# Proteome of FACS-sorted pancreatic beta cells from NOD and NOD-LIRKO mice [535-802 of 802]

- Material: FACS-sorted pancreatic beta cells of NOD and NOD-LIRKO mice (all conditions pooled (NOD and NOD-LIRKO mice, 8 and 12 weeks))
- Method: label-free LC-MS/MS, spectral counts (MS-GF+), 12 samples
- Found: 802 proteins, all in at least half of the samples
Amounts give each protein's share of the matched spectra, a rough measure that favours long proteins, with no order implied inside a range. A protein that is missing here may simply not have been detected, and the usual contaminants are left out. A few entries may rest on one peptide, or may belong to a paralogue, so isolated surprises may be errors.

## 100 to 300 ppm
gene name	accession
Acads	Q07417
Actr3	Q99JY9
Adrm1	Q9JKV1
Aga	Q64191
Ahcyl1/Ahcyl2	Q80SW1
Aldh2	P47738
Anp32a/Anp32c	O35381
Anxa7	Q07076
Ap3s1	Q9DCR2
APEH_MOUSE	APEH_MOUSE
Arfgap1	Q9EPJ9
Arpc5	Q9CPW4
Arpc5l	Q9D898
Arsa	P50428
ASNA_MOUSE	ASNA_MOUSE
Atp5f1c	Q91VR2
Atp5po	Q9DB20
Bace2	Q9JL18
Bola2	Q8BGS2
CALM_MOUSE	CALM_MOUSE
Camk2b/Camk2g	P28652
Caprin1	Q60865
Capzb	P47757
Ccdc22	Q9JIG7
Cdh1	P09803
Chchd2	Q9D1L0
Chchd5	Q9CQP3
Chp1	P61022
Cnpy4	Q8BQ47
COA4	Q8BT51
Copg1	Q9QZE5
Coro1b	Q9WUM3
Cox6a1	P43024
Cox7a2	P48771
Crybb3	Q9JJU9
Cryl1	Q99KP3
Ctsl	P06797
Dap	Q91XC8
Ddost	O54734
Ddx17	Q501J6
Dnajb11	Q99KV1
Dusp3	Q9D7X3
Dync1i2	O88487
Dync1li1	Q8R1Q8
Eif2s1	Q6ZWX6
Eif3e	P60229
Eif4e	P63073
Esd	Q9R0P3
Fabp5	Q05816
Fahd1	Q8R0F8
G3bp1	P97855
G6pdx	Q00612
Galc	P54818
Galns	Q571E4
Gnai2	P08752
Gnpda1	O88958
Gpx3/Gpx5	P46412
Gsn	P13020
Gspt1/Gspt2	Q8R050
Gstp1	P19157
H1-5	P43276
H2az2/H2az1	Q3THW5
H2bc7	P10853
H3c1	P68433
H3c2	P84228
Hibadh	Q99L13
Hint3	Q9CPS6
Hip1r	Q9JKY5
Hmgn5	Q9JL35
Hnrnph2	P70333
Hnrnpu	Q8VEK3
Hook1	Q8BIL5
Hsd17b8	P50171
Hsp90aa1	P07901
Hspa13	Q8BM72
Hspa2	P17156
Hsph1	Q61699
Idh2	P54071
Igfbp7	Q61581
Impdh1	P50096
Isoc1	Q91V64
Kpnb1	P70168
Krt7	Q9DCV7
Lamtor3	O88653
Lamtor5	Q9D1L9
Ldhd	Q7TNG8
Lsm7	Q9CQQ8
Lta4h	P24527
Map2	P20357
Matr3	Q8K310
Mcrip1	Q3UGS4
Mrps28	Q9CY16
Mtpn	P62774
Mtx2	O88441
Myl12b	Q3THE2
Naca	P70670
Napa	Q9DB05
Nat14	Q8BVG8
Ndufaf3	Q9JKL4
Ndufb2	Q9CPU2
Ndufs2	Q91WD5
Necap1	Q9CR95
Neu1	O35657
Nnt	Q61941
Nol3	Q9D1X0
Nptxr	Q99J85
Nt5c3a	Q9D020
Nudc	O35685
Nutf2	P61971
Pa2g4	P50580
Pafah1b2	Q61206
Pbld2	Q9CXN7
Pcbp3	P57722
Pcnp	Q6P8I4
Pdx1	P52946
Pfas	Q5SUR0
Phpt1	Q9DAK9
Plpbp	Q9Z2Y8
Pmm2	Q9Z2M7
Ppa2	Q91VM9
Prkar2b	P31324
Prss53	Q571E5
Psma7	Q9Z2U0
Psmb10	O35955
Psmb2	Q9R1P3
Psmd13	Q9WVJ2
Psmd14	O35593
Ptbp1/Ptbp3	P17225
Ptpn11	P35235
Purb	O35295
Pycr1/Pycr2	Q922W5
Q9CPS8	Q9CPS8
Rab11a/Rab11b	P62492
Rab2a	P53994
Rbbp7	Q60973
Rbm14	Q8C2Q3
Reps1	O54916
Rmdn1	Q9DCV4
Rnase4	Q9JJH1
Rpl11	Q9CXW4
Rpl19	P84099
Rpl23a	P62751
Rpl26	P61255
Rpl27	P61358
Rpl28	P41105
Rpl32	P62911
Rpl6	P47911
Rpl8	P62918
Rps14	P62264
Rps17	P63276
Rps23	P62267
Rps25	P62852
Rps3a	P97351
Rrbp1	Q99PL5
Sdf4	Q61112
Sec13	Q9D1M0
Sec22b	O08547
Sec23a	Q01405
Sephs1	Q8BH69
Septin8	Q8CHH9
Sf1	Q64213
Sf3a1	Q8K4Z5
Sgta	Q8BJU0
Sh3gl1/Sh3gl2	Q62419
Slc38a10	Q5I012
Smap	Q9R0P4
Snrpg	P62309
Snx1	Q9WV80
Spr	Q64105
Spryd7	Q3TFQ1
Srsf1	Q6PDM2
Stx7	O70439
Suclg2	Q9Z2I8
Syap1	Q9D5V6
Tacc1	Q6Y685
Tbcb	Q9D1E6
Tceal3/Tceal5	Q8R0A5
Tes	P47226
Timm13	P62075
Timm8a2/Timm8a1	Q4FZG7
Tmed3	Q78IS1
Tmsb4x	P20065
Tom1l2	Q5SRX1
Tpm4	Q6IRU2
Triap1	Q9D8Z2
Tuba4a	P68368
Tubb6	Q922F4
Ubxn1	Q922Y1
Usp14	Q9JMA1
Vps28	Q9D1C8
Ybx1	P62960
Ywhah	P68510
Zfand2b	Q91X58

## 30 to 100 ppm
gene	protein id
Acadsb	Q9DBL1
Adk	P55264
Ambp	Q07456
Arl3	Q9WUL7
Arpp19	P56212
Brk1	Q91VR8
Camk2n1	Q6QWF9
Cdc42se2	Q8BGH7
Cdkn1b	P46414
Coa6	Q8BGD8
Cops6	O88545
Cuta	Q9CQ89
Dlg1	Q811D0
Etfdh	Q921G7
Fam114a1	Q9D281
Fam219a	Q9D772
Fxr1	Q61584
Glod4	Q9CPV4
H2bc12	Q8CGP1
Hmgn1	P18608
Isy1	Q69ZQ2
Jpt1	P97825
Katnal2	Q9D3R6
Lsm12	Q9D0R8
Lsr	Q99KG5
Mapre3	Q6PER3
Mbnl1/Mbnl2	Q9JKP5
Mcee	Q9D1I5
Mesd	Q9ERE7
Mlec	Q6ZQI3
Myl1/Myl3	P05977
Nit1	Q8VDK1
Nup50	Q9JIH2
P0C913	P0C913
Pfdn5	Q9WU28
Pgrmc1	O55022
Ppme1	Q8BVQ5
Ppp1r11	Q8K1L5
Ppp6c	Q9CQR6
Prss2	P07146
Psma2	P49722
Q9D7E4	Q9D7E4
Rab7a	P51150
Rap1a/Rap1b	P62835
Rbm4b/Rbm4	Q8VE92
Rpl14	Q9CR57
Rpl15	Q9CZM2
Rpl17	Q9CPR4
Rpl27a	P14115
Rpl3	P27659
Rpl37a	P61514
Rprd1b	Q9CSU0
Rps18	P62270
Rps24	P62849
Rps8	P62242
Ruvbl1	P60122
S100a11	P50543
Sars1	P26638
Septin9	Q80UG5
Sez6l2	Q4V9Z5
Sf3a3	Q9D554
Sf3b1	Q99NB9
Srsf2	Q62093
Sugt1	Q9CX34
Sumf2	Q8BPG6
Sumo2/Sumo3	P61957
Tom1	O88746
Tpd52l1	O54818
Tpp1	O89023
Ubap2l	Q80X50
Ubl5	Q9EPV8
Uggt1	Q6P5E4
Uqcrc2	Q9DB77
Vamp8	O70404
Vat1l	Q80TB8